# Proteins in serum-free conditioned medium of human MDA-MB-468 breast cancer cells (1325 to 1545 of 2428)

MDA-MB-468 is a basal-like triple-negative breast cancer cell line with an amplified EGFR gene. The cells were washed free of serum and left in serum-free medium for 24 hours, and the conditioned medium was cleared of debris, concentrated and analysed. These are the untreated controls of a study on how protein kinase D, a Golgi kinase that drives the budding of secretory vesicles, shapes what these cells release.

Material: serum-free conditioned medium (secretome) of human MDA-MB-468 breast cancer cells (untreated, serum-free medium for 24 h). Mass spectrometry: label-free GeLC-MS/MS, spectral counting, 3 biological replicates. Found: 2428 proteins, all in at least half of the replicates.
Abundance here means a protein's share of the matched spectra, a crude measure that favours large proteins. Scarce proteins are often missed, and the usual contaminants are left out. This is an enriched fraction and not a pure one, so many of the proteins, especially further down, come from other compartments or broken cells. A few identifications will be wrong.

| Gene name | Abundance (ppm) | Annotated in |
| --- | --- | --- |
| SEC13 | 130 | cytoplasmic vesicle and copii-coated vesicle membrane |
| SYNGR2 | 130 | cytoplasmic vesicle membrane and cytoplasmic vesicle |
| CPSF7 | 130 | nucleus and cytoplasm |
| MTA2 | 130 | nucleus |
| HACD3 | 130 | endoplasmic reticulum |
| NOP58 | 130 | nucleus and nucleolus |
| S100A4 | 130 | secreted and nucleus |
| MUC1 | 130 | apical cell membrane and secreted |
| IGFBP5 | 130 | secreted and cytoplasm |
| RALY | 130 | nucleus |
| ADI1 | 130 | cytoplasm and nucleus |
| CPAMD8 | 130 | secreted and cell membrane |
| AIMP2 | 120 | cytoplasm and cytosol |
| SHMT2 | 120 | mitochondrion and cytoplasm |
| MMP15 | 120 | membrane |
| USP24 | 120 |  |
| PPP4C | 120 | cytoplasm and nucleus |
| PCDH7 | 120 | cell membrane |
| WDR43 | 120 | nucleus and nucleolus |
| PSMD10 | 120 | cytoplasm and nucleus |
| RACGAP1 | 120 | nucleus and cytoplasm |
| CNTNAP3/CNTNAP3B | 120 | cell membrane and secreted |
| RRM1 | 120 | cytoplasm |
| TRIM29 | 120 | cytoplasm and lysosome |
| DNAJC3 | 120 | endoplasmic reticulum |
| VPS4B | 120 | late endosome membrane |
| B3GALT6 | 120 | Golgi |
| CPNE3 | 120 | nucleus and cytoplasm |
| ATP6V1C1/ATP6V1C2 | 120 | cytoplasmic vesicle and secretory vesicle |
| XRN2 | 120 | nucleus and nucleolus |
| RPL27A | 120 | cytoplasm |
| ST3GAL1 | 120 | Golgi and secreted |
| CBFB | 120 | nucleus |
| PRSS23 | 120 | secreted |
| ZFR | 120 | nucleus and cytoplasm |
| NCAM1 | 120 | cell membrane and secreted |
| SMOC1 | 120 | secreted and extracellular space |
| EFR3B | 120 | cell membrane and cytoplasm |
| SRM | 120 |  |
| MICA | 120 | cell membrane and cytoplasm |
| MANBA | 120 | lysosome |
| NCDN | 120 | cytoplasm and cytosol |
| RABGGTB | 120 |  |
| STMN2 | 120 | cytoplasm and perinuclear region |
| CPM | 120 | cell membrane |
| H2AC6/H2AC25/H2AC4 | 120 | nucleus and chromosome |
| CST6 | 120 | secreted |
| ARHGEF17/BRI3BP/LAMB3 | 120 |  |
| RPS27 | 120 | cytoplasm and nucleus |
| COMT | 120 | cytoplasm and cell membrane |
| APIP | 120 | cytoplasm |
| CASP3 | 120 | cytoplasm |
| PIN4 | 120 | nucleus and nucleolus |
| SLTM | 120 | nucleus |
| HIP1R | 120 | cytoplasm and perinuclear region |
| ACYP1 | 120 |  |
| TCERG1/TCERG1L | 120 | nucleus |
| CAP2 | 110 | cell membrane |
| LRBA | 110 | cell membrane and endoplasmic reticulum |
| CHI3L1 | 110 | secreted and extracellular space |
| SCPEP1 | 110 | secreted |
| ITGB4 | 110 | cell membrane and cell junction |
| CARM1 | 110 | nucleus and cytoplasm |
| EPB41L1 | 110 | cytoplasm and cytoskeleton |
| ZC3H15 | 110 | cytoplasm and nucleus |
| STX7 | 110 | early endosome membrane |
| GALNT6 | 110 | Golgi |
| RPL14 | 110 | cytoplasm |
| ENAH/EVL | 110 | cytoplasm and cytoskeleton |
| ZNRD2 | 110 | cytoplasm |
| CNPY2 | 110 | endoplasmic reticulum |
| GOLGA7 | 110 | Golgi |
| UBE2D3/UBE2D2 | 110 | cell membrane and endosome membrane |
| TPD52 | 110 |  |
| DUSP23 | 110 | cytoplasm and cytosol |
| ACOT13 | 110 | cytoplasm and cytosol |
| DCTN4 | 110 | cytoplasm and cytoskeleton |
| ASRGL1 | 110 | cytoplasm |
| NIT1 | 110 | mitochondrion and cytoplasm |
| RPL11 | 110 | nucleus and nucleolus |
| CPSF1 | 110 | nucleus and nucleoplasm |
| CSNK2A2 | 110 | nucleus and cytoplasm |
| DCBLD2 | 110 | membrane |
| MCMBP | 110 | nucleus |
| TXN | 110 | nucleus and cytoplasm |
| NRAS | 110 | cell membrane and Golgi |
| PAPSS1 | 110 |  |
| STAG2/STAG3 | 110 | nucleus and chromosome |
| NCAPG | 110 | nucleus and cytoplasm |
| TPMT | 110 | cytoplasm |
| COX5B | 110 | mitochondrion |
| SGTA | 110 | cytoplasm and nucleus |
| CUL4A | 110 |  |
| TATDN1 | 110 | nucleus |
| SYPL1 | 110 | cytoplasmic vesicle membrane and melanosome |
| SIL1 | 110 | endoplasmic reticulum |
| FBLN5 | 110 | secreted and extracellular space |
| CUTA | 110 |  |
| WDR77 | 110 | nucleus and cytoplasm |
| PSPC1 | 110 | nucleus and nucleolus |
| NAE1 | 110 | cell membrane |
| MYH6 | 110 | cytoplasm and myofibril |
| CGN | 110 | cell junction and tight junction |
| P3H1 | 110 | endoplasmic reticulum and secreted |
| CD276 | 110 | membrane |
| JPT2 | 110 | cytoplasm and nucleus |
| CD151 | 110 | cell membrane |
| CPSF3 | 110 | nucleus |
| GMFB | 110 |  |
| COPZ1 | 110 | cytoplasm and Golgi |
| CSTF3 | 110 | nucleus |
| TJP1 | 110 | cell membrane and cell junction |
| PDGFC | 110 | cytoplasm and cytosol |
| RAP1A | 110 | cell membrane and cytoplasm |
| SKP1 | 110 |  |
| SEZ6L2 | 110 | cell membrane and endoplasmic reticulum |
| ENOSF1 | 110 | mitochondrion |
| IGSF9 | 110 | cell membrane and synapse |
| KEAP1 | 110 | cytoplasm and nucleus |
| MAN2A2 | 110 | Golgi |
| IGF2 | 100 | secreted |
| PFDN6 | 100 |  |
| CDC42 | 100 | cell membrane and cytoplasm |
| RPS7 | 100 | cytoplasm and cytoskeleton |
| RPS15A | 100 | cytoplasm and nucleus |
| HGFAC | 100 | secreted |
| ALYREF | 100 | nucleus and cytoplasm |
| RNMT | 100 | nucleus |
| PITRM1 | 100 | mitochondrion |
| CNN2 | 100 |  |
| MAPK14 | 100 | cytoplasm and nucleus |
| CSNK2A1/CSNK2A3 | 100 | nucleus |
| RPS6 | 100 | cytoplasm and nucleus |
| RPL18A | 100 | cytoplasm |
| COPS3 | 100 | cytoplasm and nucleus |
| GCLM | 100 |  |
| CD2AP | 100 | cytoplasm and cytoskeleton |
| BAIAP2 | 100 | cytoplasm and membrane |
| RPL19 | 100 | cytoplasm |
| PIR | 100 | nucleus and cytoplasm |
| VAPB | 100 | endoplasmic reticulum |
| MRTO4 | 100 | nucleus and nucleolus |
| LAMP2 | 100 | lysosome and endosome membrane |
| EFNB2 | 100 | cell membrane and cell junction |
| AFDN | 100 | cell junction and adherens junction |
| PPAT | 100 |  |
| PCNP | 100 | nucleus |
| RCSD1 | 100 |  |
| ARPC1A | 100 | cytoplasm and cytoskeleton |
| OSGEP | 100 | cytoplasm and nucleus |
| EXOSC9 | 100 | cytoplasm and nucleus |
| LRRC40 | 100 |  |
| ZNF207 | 100 | nucleus and chromosome |
| CHI3L2 | 100 | secreted |
| INHBA | 99 | secreted |
| SNX2 | 99 | early endosome membrane and cell projection |
| AP1M2 | 99 | Golgi and cytoplasmic vesicle |
| GRN | 99 | secreted and lysosome |
| MEAK7 | 98 | membrane and cytoplasm |
| GALE | 98 |  |
| RPL35A | 98 | cytoplasm |
| STAMBP | 98 | nucleus and membrane |
| PM20D2 | 98 |  |
| BANF1 | 98 | nucleus and chromosome |
| VPS37B | 98 | late endosome membrane |
| FAM50A/FAM50B | 98 | nucleus |
| FAM20B | 98 | Golgi |
| SNRPE | 98 | cytoplasm and cytosol |
| STEAP4 | 98 | cell membrane and Golgi |
| EIF4G2 | 98 |  |
| TP53I3 | 98 |  |
| ISOC1 | 98 |  |
| HADH | 98 | mitochondrion |
| HNRNPM | 98 | nucleus and nucleolus |
| AIF1L | 98 | cytoplasm and cytoskeleton |
| RPL24 | 98 | cytoplasm |
| PRDX3 | 97 | mitochondrion and cytoplasm |
| IL6ST | 96 | cell membrane and secreted |
| RPL23 | 96 | cytoplasm |
| PFN2 | 96 | cytoplasm and cytoskeleton |
| CILP2 | 96 | secreted and extracellular space |
| GTF2I/GTF2IRD2/GTF2IRD2B | 96 | cytoplasm and nucleus |
| EIF2B3 | 96 | cytoplasm and cytosol |
| SCP2 | 96 | peroxisome and cytoplasm |
| PGM2L1 | 96 | cytoplasm and cytosol |
| FBXO3 | 96 | nucleus |
| NAP1L4 | 96 | nucleus and cytoplasm |
| PLAT | 96 | secreted and extracellular space |
| IRGQ | 96 | lysosome and cytoplasmic vesicle |
| NOLC1 | 96 | nucleus and nucleolus |
| CLN5 | 96 | lysosome and membrane |
| SCFD1 | 95 | cytoplasm and endoplasmic reticulum |
| TUBB6 | 95 | cytoplasm and cytoskeleton |
| WNT6 | 94 | secreted and extracellular space |
| BTN2A1/BTN2A2 | 94 | membrane |
| BCCIP | 94 | nucleus and cytoplasm |
| IMPA2 | 94 | cytoplasm |
| CTSF | 94 | lysosome |
| TNFRSF21 | 94 | cell membrane |
| PRPF40A | 94 | nucleus |
| MITD1 | 93 | late endosome membrane and midbody |
| STOM | 93 | cell membrane and cytoplasm |
| SEPHS1 | 93 | cell membrane and nucleus |
| HLA-B | 93 | cell membrane and endoplasmic reticulum |
| DIABLO | 93 | mitochondrion and cytoplasm |
| CD55 | 93 | cell membrane and secreted |
| GUSB | 93 | lysosome |
| GNAS/GNAL | 93 | cell membrane and apical cell membrane |
| POR | 93 | endoplasmic reticulum |
| PLP2 | 93 | membrane |
| STARD10 | 93 | cell projection and cilium |
| ITGB5 | 91 | cell membrane |
| ATP2B1 | 91 | cell membrane and basolateral cell membrane |
| MCM7 | 91 | nucleus and chromosome |
| WDR6 | 91 | cytoplasm |
| DNAJA2 | 91 | membrane |
| PAK2/PAK3 | 91 | cytoplasm and nucleus |
| MGAT4B | 91 | Golgi |
| AP2M1 | 91 | cell membrane and membrane |
| ASAH1 | 91 | lysosome and secreted |
| B4GALT1 | 90 | Golgi and cell membrane |